Plasma metabolome of obese adults without neuropathy compared with lean adults

EDTA plasma from obese adults without peripheral neuropathy was compared with plasma from lean adults without neuropathy, using untargeted liquid chromatography–tandem mass spectrometry. The groups differ not only in body weight but also in diet, lifestyle and likely medication use.

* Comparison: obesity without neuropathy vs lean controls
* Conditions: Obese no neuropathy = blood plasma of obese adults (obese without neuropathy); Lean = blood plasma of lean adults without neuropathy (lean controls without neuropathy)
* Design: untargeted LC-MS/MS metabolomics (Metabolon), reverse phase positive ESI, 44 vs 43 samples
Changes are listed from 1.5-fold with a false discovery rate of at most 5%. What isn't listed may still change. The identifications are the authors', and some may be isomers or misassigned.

Of 798 compounds tested, 48 were higher and 68 lower in “Obese no neuropathy” than in “Lean”.

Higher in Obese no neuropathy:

| Molecule | Fold | Same direction in | q |
| --- | --- | --- | --- |
| Metabolonic lactone sulfate | 3× | 39/44 | 3e-09 |
| Dihydroorotic acid | 2.8× | 32/44 | 0.001 |
| Isoursodeoxycholic acid | 2.5× | 35/44 | 0.0009 |
| Formiminoglutamic acid | 2.4× | 40/44 | 3e-10 |
| CAR 6:0;DC | 2.4× | 40/44 | 2e-08 |
| Glycoursodeoxycholic acid | 2.3× | 33/44 | 0.004 |
| Quinolinic acid | 2.3× | 39/44 | 9e-09 |
| Ursodeoxycholic acid | 2.3× | 33/44 | 0.009 |
| CAR 4:0;OH | 2.2× | 34/44 | 3e-05 |
| gamma-Glutamylvaline | 2.2× | 42/44 | 4e-09 |
| Hydantoin-5-propionic acid | 2.1× | 39/44 | 3e-08 |
| Glutamic acid | 2.1× | 44/44 | 1e-16 |
| Spermine | 2× | 35/44 | 0.0004 |
| 1-Carboxyethylleucine | 2× | 33/44 | 2e-07 |
| Hexanoylglutamine | 1.9× | 37/44 | 0.0001 |
| 2-Hydroxybutyric acid or 2-Hydroxyisobutyric acid | 1.9× | 40/44 | 7e-09 |
| Glycocholic acid | 1.9× | 35/44 | 0.01 |
| 16alpha-Hydroxy-DHEA 3-sulfate | 1.9× | 33/44 | 0.01 |
| 3-Hydroxyadipic acid (tentative) | 1.8× | 38/44 | 0.0001 |
| 2-Oxobutyric acid | 1.8× | 42/44 | 3e-08 |
| Cortolone glucuronide | 1.8× | 41/44 | 2e-09 |
| Deoxycholic acid sulfate (tentative) | 1.8× | 32/44 | 0.01 |
| 2,3-Dihydroxybutyric acid | 1.8× | 37/44 | 7e-06 |
| gamma-Glutamylglutamic acid | 1.8× | 43/44 | 8e-10 |
| Decadienedioic acid (tentative) | 1.8× | 37/44 | 0.0009 |
| 11beta-Hydroxyandrosterone glucuronide | 1.8× | 38/44 | 2e-05 |
| 1-Carboxyethylvaline | 1.7× | 38/44 | 1e-06 |
| 5-(Galactosylhydroxy)lysine | 1.7× | 32/44 | 0.002 |
| gamma-Glutamylisoleucine (tentative) | 1.7× | 44/44 | 7e-12 |
| Mannose | 1.7× | 40/44 | 1e-13 |
| 5-Hydroxylysine | 1.7× | 36/44 | 0.0004 |
| Tiglylcarnitine | 1.7× | 37/44 | 4e-05 |
| 2-Aminoadipic acid | 1.7× | 39/44 | 2e-08 |
| Deoxycholic acid glucuronide | 1.6× | 31/44 | 0.04 |
| Mannonic acid (tentative) | 1.6× | 42/44 | 4e-11 |
| CAR 5:0 | 1.6× | 42/44 | 2e-08 |
| N1-Methyl-2-pyridone-5-carboxamide | 1.6× | 39/44 | 1e-05 |
| Picolinoylglycine | 1.6× | 41/44 | 3e-05 |
| FA 22:3 | 1.6× | 34/44 | 0.003 |
| 3-Hydroxyisobutyric acid | 1.6× | 36/44 | 0.0001 |
| gamma-Glutamyl-2-aminobutyric acid | 1.6× | 34/44 | 0.01 |
| gamma-Glutamyltyrosine | 1.6× | 34/44 | 0.01 |
| 1-Carboxyethylphenylalanine | 1.6× | 36/44 | 8e-06 |
| FA 22:4 | 1.5× | 38/44 | 0.0002 |
| Succinoyltaurine | 1.5× | 38/44 | 0.0005 |
| FA 7:1;DC (tentative) | 1.5× | 37/44 | 0.0005 |
| Orotidine | 1.5× | 43/44 | 8e-07 |
| 8-Methoxykynurenic acid | 1.5× | 36/44 | 0.003 |

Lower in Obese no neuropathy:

| Molecule | Fold | Same direction in | q |
| --- | --- | --- | --- |
| Cinnamoylglycine | 6.3× | 38/44 | 6e-09 |
| Linoleoylcholine (tentative) | 4.7× | 40/44 | 9e-09 |
| 3-Phenylpropanoic acid | 4.4× | 42/44 | 2e-09 |
| S-Allylcysteine | 4.3× | 35/44 | 0.0001 |
| Indolepropionic acid | 4× | 40/44 | 8e-10 |
| Alliin | 3.6× | 33/44 | 0.0004 |
| 4-Ethylcatechol sulfate | 3.5× | 38/44 | 5e-06 |
| Ethyl alpha-glucopyranoside | 3.5× | 35/44 | 1e-05 |
| Oleoylcholine | 3.5× | 40/44 | 3e-07 |
| Docosahexaenoylcholine | 3.4× | 39/44 | 5e-06 |
| Stearoylcholine (tentative) | 3.4× | 39/44 | 3e-06 |
| Palmitoylcholine | 3.4× | 39/44 | 1e-06 |
| Ethylparaben sulfate | 3.1× | 39/44 | 0.001 |
| Hydroxy-CMPF (tentative) | 3.1× | 34/44 | 0.001 |
| 3-Hydroxypyridine sulfate | 3× | 35/44 | 0.0007 |
| 4-Vinylphenol sulfate | 3× | 34/44 | 0.0005 |
| beta-Cryptoxanthin | 2.9× | 43/44 | 2e-11 |
| 1,2,3-Benzenetriol sulfate | 2.9× | 35/44 | 0.01 |
| Methyl glucopyranoside | 2.8× | 37/44 | 2e-07 |
| 3-Methylxanthine | 2.8× | 34/44 | 5e-05 |
| Dihomo-linolenoylcholine | 2.6× | 37/44 | 5e-05 |
| beta-Sitosterol | 2.5× | 39/44 | 2e-07 |
| Trigonelline | 2.5× | 33/44 | 0.0002 |
| 7-Methylxanthine | 2.5× | 32/44 | 0.0002 |
| Carotene diol | 2.3× | 43/44 | 4e-11 |
| 4-Hydroxycoumarin | 2.3× | 33/44 | 0.004 |
| Theobromine | 2.2× | 35/44 | 0.0005 |
| 4-Acetylcatechol sulfate | 2.2× | 39/44 | 2e-05 |
| Arachidonoylcholine | 2.2× | 35/44 | 0.0001 |
| 4-Ethylphenyl sulfate | 2.1× | 39/44 | 0.001 |
| N-Methyltaurine | 2.1× | 39/44 | 0.001 |
| 4-Acetylphenol sulfate | 2.1× | 40/44 | 0.0001 |
| Catechol sulfate | 2.1× | 36/44 | 1e-05 |
| N-Acetylalliin | 2.1× | 35/44 | 0.02 |
| 3-Methoxycatechol sulfate | 2× | 34/44 | 0.01 |
| Hippuric acid | 2× | 35/44 | 0.001 |
| 2-Acetamidophenol sulfate | 2× | 36/44 | 0.004 |
| 2-Aminooctanoic acid | 1.9× | 35/44 | 0.001 |
| Sucrose | 1.9× | 34/44 | 0.03 |
| Phytanic acid | 1.9× | 39/44 | 3e-07 |
| 4-Guanidinobutanoic acid | 1.9× | 33/44 | 0.003 |
| Propionylglycine | 1.9× | 39/44 | 1e-06 |
| 14-HDoHE or 17-HDoHE | 1.8× | 34/44 | 0.0009 |
| Glycerophosphoinositol (tentative) | 1.8× | 32/44 | 0.03 |
| Eicosanedioic acid | 1.8× | 34/44 | 0.0005 |
| Pentonic acid (tentative) | 1.8× | 32/44 | 0.001 |
| Pimeloylcarnitine or 3-Methyladipoylcarnitine | 1.7× | 38/44 | 0.0001 |
| CAR 20:0 (tentative) | 1.7× | 39/44 | 5e-07 |
| Gentisic acid | 1.7× | 33/44 | 0.003 |
| 4-Allylphenol sulfate | 1.7× | 36/44 | 0.005 |
| 2-Oxooctanoic acid | 1.7× | 37/44 | 8e-05 |
| Pristanic acid | 1.7× | 37/44 | 0.0002 |
| 4-Methoxyphenol sulfate | 1.7× | 31/44 | 0.007 |
| Tryptophan betaine | 1.7× | 32/44 | 0.03 |
| S-Methylcysteine sulfoxide | 1.7× | 36/44 | 0.002 |
| CAR 22:0 (tentative) | 1.7× | 42/44 | 0.0002 |
| N-Acetylglycine | 1.6× | 35/44 | 0.003 |
| 12,13-DiHOME | 1.6× | 33/44 | 0.003 |
| Pyrraline | 1.6× | 39/44 | 0.0002 |
| 2-Hydroxydecanoic acid | 1.6× | 37/44 | 1e-05 |
| Glycerophosphocholine | 1.6× | 34/44 | 0.003 |
| 9,10-DiHOME | 1.6× | 35/44 | 0.004 |
| Docosanedioic acid | 1.6× | 35/44 | 0.002 |
| Butyrylglycine | 1.6× | 34/44 | 0.003 |
| 3-Methylcatechol sulfate | 1.6× | 33/44 | 0.02 |
| Guaiacol sulfate | 1.5× | 34/44 | 0.009 |
| Glycine | 1.5× | 44/44 | 9e-11 |
| 2-Hydroxyphytanic acid (tentative) | 1.5× | 35/44 | 0.002 |

Lower levels in obesity concentrate in diet- and microbiota-derived compounds such as cinnamoylglycine, indolepropionic acid, 3-phenylpropanoate, garlic-derived alliin and S-allylcysteine, and carotenoids, as well as long-chain acylcholines. This suggests differences in plant food intake and gut microbial metabolism. Higher levels include glutamate, gamma-glutamyl amino acids, 2-hydroxybutyrate and 2-oxobutyrate, which are known markers of insulin resistance; the rise in ursodeoxycholic acid and its conjugates could partly reflect use of ursodiol.